# PORA – Protochlorophyllide reductase, chloroplastic in Chlamydomonas reinhardtii

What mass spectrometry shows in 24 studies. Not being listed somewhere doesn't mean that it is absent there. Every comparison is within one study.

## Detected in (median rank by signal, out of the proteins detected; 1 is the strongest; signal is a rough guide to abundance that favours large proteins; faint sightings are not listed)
• cultured cells	no. 240 of 2600 (18 studies, middle half 150 to 370)

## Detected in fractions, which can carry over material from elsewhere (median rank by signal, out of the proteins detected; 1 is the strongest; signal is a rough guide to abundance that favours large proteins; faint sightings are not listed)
• cultured cells, thylakoids	no. 57 of 2200 (1 study)
• cilia	no. 71 of 1100 (1 study)
• cultured cells, thylakoid membranes	no. 94 of 1300 (1 study)
• cultured cells, lipid droplets	no. 55 of 390 (1 study)
• thylakoids, BN-PAGE gel region	no. 160 of 820 (1 study)
• cultured cells, membranes	no. 250 of 1800 (1 study)

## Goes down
• Chlamydomonas reinhardtii cells grown photoautotrophically in TP medium (strains CC-124, CC-125 and CC-4375 IFT46::YFP) | high light for 24 h vs normal light | 3.6x (n=12)
• Chlamydomonas reinhardtii CC-4349 cells grown photoautotrophically | very low CO2 (24 h) vs high CO2, in wild type | 3.9x (n=6)
• Chlamydomonas reinhardtii CC-4349 cells grown photoautotrophically | very low CO2 (24 h) vs high CO2, in CP12 deletion mutant | 2.9x (n=6)

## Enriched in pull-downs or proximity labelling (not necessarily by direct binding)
• anti-HA pull-downs of plastid ribosomes (uL5c-HA) from Chlamydomonas reinhardtii CC-1690 cells vs anti-HA pull-downs from Chlamydomonas reinhardtii CC-1690 cells without HA-tagged protein | uL5c-HA pull-down vs untagged control, both after 180 min at 40 °C | 17x (n=3)